**Proteins in fresh, never-frozen human blood serum from surgical clinic patients (validation cohort)**

Serum was prepared from clotted blood of adult patients seen at a surgical oncology department, including people with pancreatic and colon disease, both benign and malignant. A small portion of each serum was digested immediately, without freezing, and analysed by data-independent acquisition mass spectrometry with one sample per patient.

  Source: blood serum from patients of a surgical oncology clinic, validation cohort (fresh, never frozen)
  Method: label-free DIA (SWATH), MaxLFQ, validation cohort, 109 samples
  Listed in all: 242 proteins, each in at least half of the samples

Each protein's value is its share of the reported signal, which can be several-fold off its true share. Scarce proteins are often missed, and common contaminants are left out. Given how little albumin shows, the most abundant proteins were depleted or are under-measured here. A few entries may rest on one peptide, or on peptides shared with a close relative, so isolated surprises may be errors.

gene,amount (%)
ALB,8.4
IGHG1,6.4
IGKC,5.4
SERPINA1,5.2
APOA1,4.6
HP,4.4
HPX,4.1
TF,3.4
IGHA1,3.3
A2M,2.4
C3,1.9
ORM1,1.9
IGHG2,1.9
SERPINA3,1.7
IGKV3-20,1.6
APOA2,1.5
IGHG3,1.4
IGHM,1.4
AHSG,1.4
SERPING1,1.1
CP,1.1
IGHG4,1
A1BG,1
IGKV4-1,0.92
AMBP,0.91
KNG1,0.84
GC,0.82
VTN,0.78
APOH,0.77
ITIH4,0.77
APOB,0.73
C4BPA,0.65
APOC3,0.64
IGHV3-74,0.63
PLG,0.6
APOC2,0.57
TTR,0.54
AZGP1,0.53
ITIH2,0.47
APOA4,0.46
ITIH1,0.46
IGHV3-7,0.45
C4A,0.44
CFH,0.43
CFB,0.43
LRG1,0.4
C8B,0.4
SERPIND1,0.39
ORM2,0.39
APOE,0.38
CLU,0.38
C1QC,0.37
FN1,0.36
JCHAIN,0.35
IGHV6-1,0.33
HRG,0.33
APOM,0.32
C9,0.32
F2,0.32
SERPINC1,0.32
AFM,0.31
C1QB,0.31
AGT,0.31
APOC1,0.3
PON1,0.3
IGLV1-47,0.29
IGHA2,0.28
IGKV1-5,0.28
C5,0.27
APOD,0.25
RBP4,0.24
PPBP,0.24
CD5L,0.24
SAA4,0.24
IGHV2-70D,0.23
HBA1,0.23
APCS,0.22
C4B,0.21
IGHV3-49,0.2
IGLV3-19,0.19
SV2C,0.19
F12,0.19
GSN,0.19
CFI,0.18
SERPINA6,0.18
IGHV3-35,0.18
FBLN1,0.17
C1QA,0.17
PGLYRP2,0.16
VWF,0.16
IGLV1-51,0.16
ITIH3,0.16
C1S,0.15
KLKB1,0.15
PON3,0.15
PROS1,0.15
C7,0.14
FCGBP,0.14
IGHV4-4,0.14
TTN,0.13
SERPINF2,0.13
C4BPB,0.12
APOL1,0.12
IGLV8-61,0.12
SERPINF1,0.11
LUM,0.11
IGHV5-51,0.11
PF4,0.11
C6,0.1
LPA,0.097
C1R,0.096
CPN2,0.094
PZP,0.088
SERPINA7,0.083
SERPINA4,0.081
C2,0.079
HPR,0.077
IGLV1-40,0.071
C8G,0.069
CPB2,0.069
IGLV9-49,0.068
HABP2,0.067
IGKV3-7,0.066
IGHV3-64D,0.061
FETUB,0.061
IGFALS,0.06
SHBG,0.06
F13B,0.058
THBS1,0.056
ATRN,0.054
IGHD,0.053
C8A,0.053
LBP,0.053
CFHR2,0.053
GPX3,0.052
F10,0.051
SAA1,0.05
CLEC3B,0.049
IGHV4-28,0.048
FGA,0.045
IGKV1D-8,0.045
F9,0.043
IGKV1-17,0.04
FCN3,0.039
CPN1,0.039
CRP,0.038
BTD,0.038
HBD,0.037
GPLD1,0.037
SELENOP,0.036
PIGR,0.035
MUC19,0.034
IGFBP3,0.033
BCHE,0.032
SERPINA5,0.032
APOF,0.032
SERPINA10,0.032
DBH,0.032
CD14,0.032
LGALS3BP,0.031
CFHR1,0.031
LCAT,0.031
ECM1,0.031
IGLC7,0.03
MBL2,0.029
IGHV3-64,0.028
IGHV3-72,0.027
PROC,0.027
CFP,0.026
MASP1,0.026
FGB,0.026
CNDP1,0.025
C1RL,0.025
IGLV2-18,0.024
LYZ,0.024
IGF2,0.024
F5,0.023
CA1,0.022
TGFBI,0.022
PLTP,0.022
HGFAC,0.022
GP1BA,0.021
IGLV3-9,0.021
F11,0.021
LYVE1,0.021
IGHV3-15,0.021
SELL,0.021
CFD,0.021
CST3,0.02
EFEMP1,0.02
ADIPOQ,0.02
IGLV1-36,0.019
IGLV3-27,0.019
IGHV1-2,0.019
PCYOX1,0.019
MST1,0.018
MASP2,0.018
CDH5,0.018
IGKV1-16,0.017
PRG4,0.017
PROZ,0.017
APOC4,0.016
IGLV6-57,0.016
ALDOB,0.016
CD44,0.015
IGHV3-38,0.015
IGHV2-26,0.015
APMAP,0.015
CRTAC1,0.014
QSOX1,0.014
IGKV1-27,0.014
CFHR5,0.014
CETP,0.014
IGFBP2,0.013
PRDX2,0.013
IGHV1-18,0.013
FCN2,0.013
SPP2,0.013
LCP1,0.013
TFRC,0.013
B2M,0.013
LAMP2,0.012
LDHB,0.012
F13A1,0.012
VASN,0.012
GP5,0.011
PI16,0.011
TIMP1,0.011
FGG,0.01
IGHV3-23,0.01
IGLV5-45,0.01
MAN1A1,0.01
IL1RAP,0.01
PTGDS,0.0097
SOD3,0.0096
GGH,0.0096
SPARC,0.0095
CRISP3,0.0088
ANPEP,0.0081
LTF,0.0079
TNXB,0.0077
F7,0.0073

The most abundant signals come from albumin, immunoglobulin G and kappa chains, alpha-1-antitrypsin, apolipoprotein A-I and haptoglobin, as expected for serum. Fibrinogen chains are detected only at low levels, in keeping with their consumption during clotting. Values are each protein's share of the total measured signal, not absolute amounts.